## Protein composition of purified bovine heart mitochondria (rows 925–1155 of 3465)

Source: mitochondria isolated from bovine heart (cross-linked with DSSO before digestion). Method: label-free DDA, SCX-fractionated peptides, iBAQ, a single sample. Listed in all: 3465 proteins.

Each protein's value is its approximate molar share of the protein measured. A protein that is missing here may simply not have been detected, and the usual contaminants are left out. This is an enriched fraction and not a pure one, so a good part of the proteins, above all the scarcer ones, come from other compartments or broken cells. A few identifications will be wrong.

PRDX6 (Peroxiredoxin-6) [O77834]: 35 ppm, usual location: cytoplasm and lysosome; DDOST (Dolichyl-diphosphooligosaccharide--protein glycosyltransferase 48 kDa subunit) [A6QPY0]: 35 ppm, usual location: endoplasmic reticulum; MRPL38 (Large ribosomal subunit protein mL38) [Q3ZBF3]: 35 ppm, usual location: mitochondrion; ADA (Adenosine deaminase) [P56658]: 35 ppm, usual location: cell membrane and cell junction; EPB41L2 (Erythrocyte membrane protein band 4.1 like 2) [A0A3Q1LWK1]: 35 ppm; MUL1 (Mitochondrial E3 ubiquitin protein ligase 1) [E1BGD5]: 35 ppm; TNS1 (Tensin-1) [Q9GLM4]: 35 ppm, usual location: cell surface and cell junction; MRPL39 (Mitochondrial ribosomal protein L39) [A0A3Q1LVS4]: 35 ppm; DYNLL1 (Dynein light chain 1, cytoplasmic) [P61285]: 35 ppm, usual location: cytoplasm and cytoskeleton; AKAP1 (A-kinase anchoring protein 1) [E1BMU6]: 35 ppm; GNG2 (Guanine nucleotide-binding protein G(I)/G(S)/G(O) subunit gamma-2) [P63212]: 35 ppm, usual location: cell membrane; RPL34 (Ribosomal protein L34) [F1ML72]: 34 ppm; AARS2 (Alanyl-tRNA synthetase 2, mitochondrial) [F1MKA6]: 34 ppm; MRPL55 (Large ribosomal subunit protein mL55) [P0C2B8]: 34 ppm, usual location: mitochondrion; COX17 (Cytochrome c oxidase copper chaperone COX17) [F6QD94]: 34 ppm; SSR4 (Translocon-associated protein subunit delta) [Q2TBX5]: 34 ppm, usual location: endoplasmic reticulum; ABCB10 (ATP binding cassette subfamily B member 10) [E1BL88]: 34 ppm; SURF4 (Surfeit locus protein 4) [A7YY49]: 34 ppm, usual location: endoplasmic reticulum and Golgi; MSRB2 (Peptide-methionine (R)-S-oxide reductase) [F1MGJ1]: 34 ppm.
C9H6orf203 (Chromosome 9 C6orf203 homolog) [F6PVN0]: 34 ppm; LAMP1 (Lysosome-associated membrane glycoprotein 1) [Q05204]: 34 ppm, usual location: lysosome and endosome membrane; COA6 (Cytochrome c oxidase assembly factor 6 homolog) [Q2M2S5]: 33 ppm, usual location: mitochondrion; DUT (dUTPase domain-containing protein) [A0A3Q1MT44]: 33 ppm; SERPINA1 (Alpha-1-antiproteinase) [P34955]: 33 ppm, usual location: secreted; MECP2 (Methyl-CpG-binding protein 2) [G3MYE7]: 33 ppm; CLIC4 (Chloride intracellular channel protein 4) [Q9XSA7]: 33 ppm, usual location: cytoplasm and cytoskeleton; PALM2 (Uncharacterized protein) [F1N1T2]: 33 ppm; ECSIT (Evolutionarily conserved signaling intermediate in Toll pathway, mitochondrial) [Q3SX05]: 33 ppm, usual location: cytoplasm and nucleus; LIN7C (Protein lin-7 homolog C) [Q0P5F3]: 33 ppm, usual location: cell membrane and basolateral cell membrane; PRKACB (cAMP-dependent protein kinase catalytic subunit beta) [P05131]: 33 ppm, usual location: cytoplasm and cell membrane; SYPL1 (Synaptophysin like 1) [A0A3S5ZPC1]: 33 ppm; ABLIM1 (Actin binding LIM protein 1) [A0A3Q1MQ81]: 33 ppm; VKORC1 (Vitamin K epoxide reductase complex subunit 1) [Q6B4J2]: 33 ppm, usual location: endoplasmic reticulum; TUBA8 (Tubulin alpha-8 chain) [Q2HJB8]: 33 ppm, usual location: cytoplasm and cytoskeleton; ANK1 (Ankyrin-1) [A0A3Q1NCL2]: 33 ppm; NDUFV3 (NADH dehydrogenase [ubiquinone] flavoprotein 3, mitochondrial) [A0A3Q1LWN4]: 33 ppm; PDP1 ([Pyruvate dehydrogenase [acetyl-transferring]]-phosphatase 1, mitochondrial) [P35816]: 33 ppm, usual location: mitochondrion; MFAP2 (Microfibrillar-associated protein 2) [P27424]: 32 ppm, usual location: secreted and extracellular space.
VTN (Vitronectin) [Q3ZBS7]: 32 ppm; ADPRS (ADP-ribosylhydrolase ARH3) [Q3SYV9]: 32 ppm, usual location: nucleus and cytoplasm; SNRPG (Small nuclear ribonucleoprotein G) [Q3ZBL0]: 32 ppm, usual location: cytoplasm and cytosol; DCN (Decorin) [P21793]: 32 ppm, usual location: secreted and extracellular space; ACTR3 (Actin-related protein 3) [P61157]: 32 ppm, usual location: cytoplasm and cytoskeleton; CD58 (CD58 molecule) [F6PZJ9]: 32 ppm; SMYD1 (SET and MYND domain containing 1) [A0A3Q1LV38]: 32 ppm; MRPS15 (Small ribosomal subunit protein uS15m) [P82913]: 32 ppm, usual location: mitochondrion; SNX3 (Sorting nexin-3) [Q1RMH8]: 32 ppm, usual location: early endosome and cytoplasmic vesicle; CD46 (Membrane cofactor protein) [A0A3Q1LW07]: 32 ppm; DNAJB4 (DnaJ homolog subfamily B member 4) [Q2KIT4]: 32 ppm, usual location: cytoplasm and cell membrane; A0A3Q1NCV5 (Nicotinamide-nucleotide adenylyltransferase): 32 ppm; TGM2 (Protein-glutamine gamma-glutamyltransferase 2) [P51176]: 31 ppm, usual location: cytoplasm and cytosol; BOLA1 (BolA-like protein 1) [Q3T138]: 31 ppm, usual location: mitochondrion; QRSL1 (Glutamyl-tRNA(Gln) amidotransferase subunit A, mitochondrial) [Q29RP9]: 31 ppm, usual location: mitochondrion; HMGN1 (Non-histone chromosomal protein HMG-14) [P02316]: 31 ppm, usual location: nucleus; SEC22B (Uncharacterized protein) [F1MLE8]: 31 ppm; LARS2 (Leucyl-tRNA synthetase 2, mitochondrial) [E1B768]: 31 ppm; HNRNPM (Heterogeneous nuclear ribonucleoprotein M) [A0A3Q1MJD5]: 31 ppm.
ACOT11 (Acyl-CoA thioesterase 11) [A0A3Q1LYD2]: 30 ppm; C14H8orf82 (UPF0598 protein C8orf82 homolog) [A8E4L3]: 30 ppm; APOD (Apolipoprotein D) [Q32KY0]: 30 ppm, usual location: secreted; C23H6orf136 (Uncharacterized protein C6orf136 homolog) [Q32KT5]: 30 ppm; PRDX4 (Peroxiredoxin-4) [Q9BGI2]: 30 ppm, usual location: cytoplasm and endoplasmic reticulum; SLC25A46 (Solute carrier family 25 member 46) [H7BWW1]: 30 ppm; POSTN (Periostin) [Q2KJC7]: 30 ppm; HNRNPH3 (Heterogeneous nuclear ribonucleoprotein H3) [E1BB17]: 30 ppm; RPS5 (Small ribosomal subunit protein uS7) [Q5E988]: 30 ppm, usual location: cytoplasm and nucleus; ATP1A2 (Sodium/potassium-transporting ATPase subunit alpha-2) [A2VDL6]: 30 ppm, usual location: membrane and cell membrane; NUDT13 (Nudix (Nucleoside diphosphate linked moiety X)-type motif 13) [Q1RMI9]: 30 ppm; ERLIN2 (Erlin-2) [Q1RMU4]: 29 ppm, usual location: endoplasmic reticulum; MAIP1 (m-AAA protease-interacting protein 1, mitochondrial) [A3KN05]: 29 ppm, usual location: mitochondrion; PRDX1 (Peroxiredoxin-1) [Q5E947]: 29 ppm, usual location: cytoplasm; MRPS31 (Small ribosomal subunit protein mS31) [P82925]: 29 ppm, usual location: mitochondrion; PDK4 (Protein-serine/threonine kinase) [A6QR49]: 29 ppm; RTCB (RNA-splicing ligase RtcB homolog) [Q5E9T9]: 29 ppm, usual location: nucleus and cytoplasm; DHRS7C (Dehydrogenase/reductase SDR family member 7C) [Q1RMJ5]: 29 ppm, usual location: sarcoplasmic reticulum membrane; A0A3Q1N3I9 (Ig-like domain-containing protein): 29 ppm.
EPB41L3 (Erythrocyte membrane protein band 4.1 like 3) [E1B7S3]: 29 ppm; A0A3Q1NI96 (Ig-like domain-containing protein): 29 ppm; MRPL58 (Large ribosomal subunit protein mL62) [Q3T116]: 29 ppm, usual location: mitochondrion; MBLAC2 (Acyl-coenzyme A thioesterase MBLAC2) [A5PJT0]: 28 ppm, usual location: endoplasmic reticulum and cell membrane; NUBPL (Nucleotide binding protein like) [E1BE32]: 28 ppm; FDXR (NADPH:adrenodoxin oxidoreductase, mitochondrial) [P08165]: 28 ppm, usual location: mitochondrion; MIF (Macrophage migration inhibitory factor) [P80177]: 28 ppm, usual location: secreted and cytoplasm; ATP2A1 (Sarcoplasmic/endoplasmic reticulum calcium ATPase 1) [Q0VCY0]: 28 ppm, usual location: endoplasmic reticulum and sarcoplasmic reticulum membrane; RSU1 (Ras suppressor protein 1) [Q5E9C0]: 28 ppm; YARS2 (Tyrosine--tRNA ligase) [A5D7G0]: 28 ppm; SPRYD4 (SPRY domain containing 4) [Q0P5G9]: 28 ppm; MAOA (Amine oxidase [flavin-containing] A) [P21398]: 28 ppm, usual location: mitochondrion; TXNDC5 (Uncharacterized protein) [A0A3Q1LUG9]: 28 ppm; SSR1 (Translocon-associated protein subunit alpha) [A6QLP7]: 28 ppm, usual location: endoplasmic reticulum; HSP90AB1 (Heat shock protein HSP 90-beta) [Q76LV1]: 28 ppm, usual location: cytoplasm and melanosome; DAG1 (Dystroglycan 1) [O18738]: 27 ppm, usual location: secreted and extracellular space; TLN1 (Talin 1) [F1MDH3]: 27 ppm; MARCKSL1 (MARCKS-related protein) [Q0VBZ9]: 27 ppm, usual location: cytoplasm and cytoskeleton; FLNA (Filamin A) [F1N169]: 27 ppm.
LNPEP (Leucyl and cystinyl aminopeptidase) [A0A3Q1MG97]: 27 ppm; APMAP (Adipocyte plasma membrane-associated protein) [Q3T0E5]: 27 ppm, usual location: membrane; ACTR1B (Beta-centractin) [A4IFE3]: 27 ppm, usual location: cytoplasm and cytoskeleton; RPL3L (Large ribosomal subunit protein uL3-like) [Q3SZ10]: 27 ppm; PRXL2A (Peroxiredoxin-like 2A) [Q3ZBK2]: 27 ppm, usual location: cytoplasm and secreted; ANK3 (ANK3 protein) [A7Z090]: 27 ppm; EEF1A2 (Elongation factor 1-alpha 2) [Q32PH8]: 27 ppm, usual location: endoplasmic reticulum; ELOC (Elongin-C) [Q2KII4]: 27 ppm, usual location: nucleus; PPP1CB (Serine/threonine-protein phosphatase PP1-beta catalytic subunit) [Q3SWW9]: 27 ppm, usual location: cytoplasm and nucleus; DHRS1 (Dehydrogenase/reductase (SDR family) member 1) [Q2KIS4]: 26 ppm; ARF4 (ADP-ribosylation factor 4) [Q3SZF2]: 26 ppm, usual location: Golgi and membrane; ESAM (Endothelial cell adhesion molecule) [Q2KJA9]: 26 ppm; VWA8 (von Willebrand factor A domain containing 8) [G3N1G4]: 26 ppm; ATPAF2 (ATP synthase mitochondrial F1 complex assembly factor 2) [Q1LZ96]: 26 ppm, usual location: mitochondrion; LOC777594 (Uncharacterized protein LOC777594) [Q3ZBV6]: 26 ppm; MYOT (Myotilin) [F1MPU4]: 26 ppm; F1MZ96 (Ig-like domain-containing protein): 26 ppm; ATF3 (Cyclic AMP-dependent transcription factor ATF-3) [Q2KII1]: 26 ppm, usual location: nucleus; CALD1 (Non-muscle caldesmon) [A0A3Q1LTX4]: 26 ppm.
DCTN2 (Dynactin subunit 2) [Q3ZCF0]: 26 ppm, usual location: cytoplasm and cytoskeleton; DNAJC4 (DnaJ heat shock protein family (Hsp40) member C4) [F1MMI8]: 26 ppm; RER1 (Protein RER1) [A5PJ65]: 26 ppm, usual location: Golgi; HSPB8 (Heat shock protein beta-8) [Q5EAC9]: 26 ppm, usual location: cytoplasm and nucleus; MRPS30 (Large ribosomal subunit protein mL65) [P82924]: 26 ppm, usual location: mitochondrion; MRPS18A (Large ribosomal subunit protein mL66) [P82919]: 26 ppm, usual location: mitochondrion; NIT2 (Omega-amidase NIT2) [Q2T9R6]: 25 ppm, usual location: cytoplasm; FARS2 (Phenylalanyl-tRNA synthetase 2, mitochondrial) [Q08D87]: 25 ppm; APOA4 (Apolipoprotein A-IV) [Q32PJ2]: 25 ppm, usual location: secreted; GNG5 (Guanine nucleotide-binding protein G(I)/G(S)/G(O) subunit gamma-5) [P63217]: 25 ppm, usual location: cell membrane; CHCHD4 (Mitochondrial intermembrane space import and assembly protein 40) [Q2KHZ4]: 25 ppm, usual location: mitochondrion; P13752 (BOLA class I histocompatibility antigen, alpha chain BL3-6): 25 ppm, usual location: membrane; GNA11 (Guanine nucleotide-binding protein subunit alpha-11) [P38409]: 25 ppm, usual location: cell membrane and cytoplasm; COQ4 (Ubiquinone biosynthesis protein COQ4 homolog, mitochondrial) [Q05B52]: 25 ppm, usual location: mitochondrion; RPS28 (Small ribosomal subunit protein eS28) [Q56JX6]: 25 ppm, usual location: cytoplasm and cytosol; MRPS2 (Small ribosomal subunit protein uS2m) [P82923]: 25 ppm, usual location: mitochondrion; FN1 (Fibronectin) [P07589]: 25 ppm, usual location: secreted and extracellular space; FHL1 (Four and a half LIM domains 1) [G3MZ95]: 25 ppm; MFN2 (Mitofusin 2) [D7GLD0]: 25 ppm.
FBLN5 (Fibulin-5) [Q5EA62]: 25 ppm, usual location: secreted and extracellular space; NACA (Nascent polypeptide-associated complex subunit alpha) [Q5E9A1]: 24 ppm, usual location: cytoplasm and nucleus; PET117 (Uncharacterized protein) [A0A3Q1MF11]: 24 ppm; LAMTOR2 (Ragulator complex protein LAMTOR2) [Q3T132]: 24 ppm, usual location: late endosome membrane and lysosome; AP2B1 (AP-2 complex subunit beta) [P63009]: 24 ppm, usual location: cell membrane and membrane; SERPINB2 (SERPIN domain-containing protein) [F1N529]: 24 ppm; HEBP1 (Heme-binding protein 1) [Q148C9]: 24 ppm, usual location: cytoplasm; RAB1B (Ras-related protein Rab-1B) [Q2HJH2]: 24 ppm, usual location: cytoplasm and membrane; MAVS (Mitochondrial antiviral signaling protein) [A0A3Q1MIH6]: 24 ppm; SARDH (Sarcosine dehydrogenase) [E1BB28]: 24 ppm; CCDC51 (Mitochondrial potassium channel) [Q5E9Q3]: 24 ppm, usual location: mitochondrion; ENG (Endoglin) [Q1RMV1]: 24 ppm; SNAP23 (Synaptosomal-associated protein) [Q2T9M8]: 24 ppm; CD300LG (CMRF35-like molecule 9) [A5D7B2]: 24 ppm, usual location: apical cell membrane and basolateral cell membrane; PDK1 (Protein-serine/threonine kinase) [A0A3Q1LYU1]: 24 ppm; LRRC59 (Leucine-rich repeat-containing protein 59) [Q5E9X4]: 24 ppm, usual location: microsome membrane and endoplasmic reticulum; TBRG4 (FAST kinase domain-containing protein 4) [Q3SZK4]: 24 ppm, usual location: mitochondrion; CBR1 (Carbonyl reductase [NADPH] 1) [Q3SZD7]: 24 ppm, usual location: cytoplasm; HNRNPA1 (Heterogeneous nuclear ribonucleoprotein A1) [P09867]: 24 ppm, usual location: nucleus and cytoplasm.
SORBS2 (Uncharacterized protein) [A0A3Q1NL10]: 23 ppm; SLC25A34 (Solute carrier family 25 member 34) [Q3SZK0]: 23 ppm, usual location: mitochondrion; NT5C3A (5-nucleotidase) [Q32L46]: 23 ppm; NEBL (Nebulette) [F1MF57]: 23 ppm; HRC (Histidine rich calcium binding protein) [A6QQD7]: 23 ppm; ERP29 (Endoplasmic reticulum resident protein 29) [P81623]: 23 ppm, usual location: endoplasmic reticulum and melanosome; SMPX (Small muscular protein) [Q3ZBD4]: 23 ppm; TMED9 (Transmembrane emp24 domain-containing protein 9) [Q3T133]: 23 ppm, usual location: endoplasmic reticulum and Golgi; TRAK1 (Uncharacterized protein) [A0A3Q1MPU3]: 23 ppm; PXMP2 (Peroxisomal membrane protein 2) [Q2KIY1]: 23 ppm, usual location: peroxisome; PLS3 (Plastin-3) [A7E3Q8]: 23 ppm, usual location: cytoplasm; NEXN (Nexilin F-actin binding protein) [E1BDF0]: 23 ppm; PERM1 (PGC-1 and ERR-induced regulator in muscle protein 1) [A5D7L8]: 23 ppm, usual location: cytoplasm and nucleus; DTYMK (Deoxythymidylate kinase) [F1MJB1]: 23 ppm; CFL2 (Cofilin-2) [Q148F1]: 23 ppm, usual location: nucleus and cytoplasm; TMEM88 (Transmembrane protein 88) [A5D7M7]: 23 ppm, usual location: cell membrane; CAT (Catalase) [P00432]: 23 ppm, usual location: peroxisome; HNRNPA0 (Heterogeneous nuclear ribonucleoprotein A0) [F6RSR1]: 23 ppm; TMX4 (TMX4 protein) [A6H732]: 23 ppm.
GRSF1 (G-rich RNA sequence binding factor 1) [A6QPB2]: 22 ppm; ARMC1 (Armadillo repeat-containing protein 1) [Q3ZBE1]: 22 ppm, usual location: cytoplasm and mitochondrion; FAM185A (Family with sequence similarity 185 member A) [F1N0X7]: 22 ppm; HAX1 (HCLS1-associated protein X-1) [F1MC83]: 22 ppm; CCDC141 (Coiled-coil domain containing 141) [F1MHQ9]: 22 ppm; RAB3A (Ras-related protein Rab-3A) [P11023]: 22 ppm, usual location: cytoplasm and cytosol; EEF1B (Elongation factor 1-beta) [Q5E983]: 22 ppm; GSTZ1 (Glutathione S-transferase zeta 1) [Q2KIM6]: 22 ppm; TPM4 (Tropomyosin 4) [F6QQ60]: 22 ppm; ACTN1 (Alpha-actinin-1) [Q3B7N2]: 22 ppm, usual location: cytoplasm and cytoskeleton; MRPS14 (Small ribosomal subunit protein uS14m) [Q6B860]: 22 ppm, usual location: mitochondrion; YBX1 (Y-box-binding protein 1) [P67808]: 22 ppm, usual location: cytoplasm and nucleus; SFXN3 (Sideroflexin-3) [A6QP55]: 22 ppm, usual location: mitochondrion; CMPK2 (Cytidine/uridine monophosphate kinase 2) [F1N2W6]: 22 ppm; LDHA (L-lactate dehydrogenase A chain) [P19858]: 22 ppm, usual location: cytoplasm; HNRNPU (Heterogeneous nuclear ribonucleoprotein U) [A2VDN7]: 22 ppm; MTPAP (Mitochondrial poly(A) polymerase) [F1MSM5]: 22 ppm; YME1L1 (YME1 like 1 ATPase) [A6QR12]: 22 ppm; PHPT1 (14 kDa phosphohistidine phosphatase) [Q32PA4]: 22 ppm, usual location: cytoplasm.
CACNA2D1 (Calcium voltage-gated channel auxiliary subunit alpha2delta 1) [F1N7F9]: 22 ppm; GDI2 (Rab GDP dissociation inhibitor beta) [P50397]: 21 ppm, usual location: cytoplasm and membrane; ESD (S-formylglutathione hydrolase) [Q08E20]: 21 ppm, usual location: cytoplasm and cytoplasmic vesicle; S100A11 (Protein S100) [F1MX83]: 21 ppm; EBP (EBP, cholestenol delta-isomerase) [Q3ZBT8]: 21 ppm; A0A3Q1MMT8 (ANK_REP_REGION domain-containing protein): 21 ppm; RPL27 (Large ribosomal subunit protein eL27) [P61356]: 21 ppm, usual location: cytoplasm and cytosol; EZR (Ezrin) [P31976]: 21 ppm, usual location: apical cell membrane and cell projection; HAGH (Hydroxyacylglutathione hydrolase, mitochondrial) [Q3B7M2]: 21 ppm, usual location: mitochondrion and cytoplasm; UBXN4 (UBX domain-containing protein 4) [Q3ZBU9]: 21 ppm, usual location: endoplasmic reticulum and nucleus; COX11 (Cytochrome c oxidase assembly protein COX11, mitochondrial) [A3KMZ6]: 21 ppm, usual location: mitochondrion; ARPC5 (Actin-related protein 2/3 complex subunit 5) [Q3SYX9]: 21 ppm, usual location: cytoplasm and cytoskeleton; CAP2 (Adenylyl cyclase-associated protein) [A0A3Q1MG38]: 21 ppm; ANXA4 (Annexin A4) [P13214]: 21 ppm, usual location: zymogen granule membrane; RPL35A (Large ribosomal subunit protein eL33) [Q56JY1]: 21 ppm, usual location: cytoplasm; SMARCA2 (SMARCA2 protein) [A5PKK5]: 21 ppm; RPS11 (Small ribosomal subunit protein uS17) [Q3T0V4]: 21 ppm, usual location: cytoplasm and nucleus; LAMP2 (Lysosomal associated membrane protein 2) [G3MXJ5]: 21 ppm; PDIA4 (Protein disulfide-isomerase A4) [Q29RV1]: 21 ppm, usual location: endoplasmic reticulum and melanosome.
CLPX (Caseinolytic mitochondrial matrix peptidase chaperone subunit) [A0A3Q1NHS6]: 21 ppm; LAMTOR5 (Ragulator complex protein LAMTOR5) [Q3SZ68]: 21 ppm, usual location: lysosome and cytoplasm; CARS2 (Cysteine--tRNA ligase, mitochondrial) [Q2KIF8]: 20 ppm, usual location: mitochondrion; USP5 (Ubiquitin carboxyl-terminal hydrolase) [F1N3P2]: 20 ppm; TPPP3 (Tubulin polymerization-promoting protein family member 3) [Q3ZCC8]: 20 ppm, usual location: cytoplasm and cytoskeleton; CXADR (Coxsackievirus and adenovirus receptor homolog) [Q8WMV3]: 20 ppm, usual location: cell membrane and basolateral cell membrane; TTR (Transthyretin) [O46375]: 20 ppm, usual location: secreted; BOLA-DRB3 (Ig-like domain-containing protein) [F1MJU5]: 20 ppm; MRPL20 (Large ribosomal subunit protein bL20m) [Q2TBR2]: 20 ppm, usual location: mitochondrion; MRPS24 (Small ribosomal subunit protein uS3m) [Q2M2T7]: 20 ppm, usual location: mitochondrion; S100A14 (Protein S100-A14) [Q3MHP3]: 20 ppm, usual location: cytoplasm; BVES (Blood vessel epicardial substance) [E1BB94]: 20 ppm; PRKAA2 (Non-specific serine/threonine protein kinase) [F1MQV7]: 20 ppm; TIMM29 (Translocase of inner mitochondrial membrane 29) [G3N3L6]: 20 ppm; TMX1 (Thioredoxin-related transmembrane protein 1) [Q0Z7W6]: 19 ppm, usual location: endoplasmic reticulum and mitochondrion; MFN1 (Mitofusin 1) [F1MPL1]: 19 ppm; UBE3A (Ubiquitin-protein ligase E3A) [A4IFN7]: 19 ppm; GNB4 (G protein subunit beta 4) [A5PKD6]: 19 ppm; MRPL51 (Large ribosomal subunit protein mL51) [P0C2B6]: 19 ppm, usual location: mitochondrion.
FAM210A (Protein FAM210A) [Q05B67]: 19 ppm, usual location: membrane and mitochondrion; VLDLR (Very low density lipoprotein receptor) [A0A3Q1LWD4]: 19 ppm; ASAH1 (Acid ceramidase) [Q17QB3]: 19 ppm, usual location: lysosome and secreted.